BP1205, Polyketide cyclase / dehydrase and lipid transport, Bordetella pertussis [Q7VYV2]

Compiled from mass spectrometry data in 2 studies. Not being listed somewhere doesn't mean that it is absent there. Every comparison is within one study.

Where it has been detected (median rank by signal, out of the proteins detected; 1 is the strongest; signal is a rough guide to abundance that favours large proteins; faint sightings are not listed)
* cultured cells	no. 1100 of 1900 (2 studies, 830 to 1300)

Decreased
* JN1 rplN 5'-UTR mutant vs wild type — Bordetella pertussis Tohama I bacterial cells grown in Stainer-Scholte medium — 3x (n=3)
* JN1 rplN 5'-UTR mutant vs wild type — TCA-precipitated culture supernatant of Bordetella pertussis Tohama I grown in Stainer-Scholte medium — 3.6x (n=3)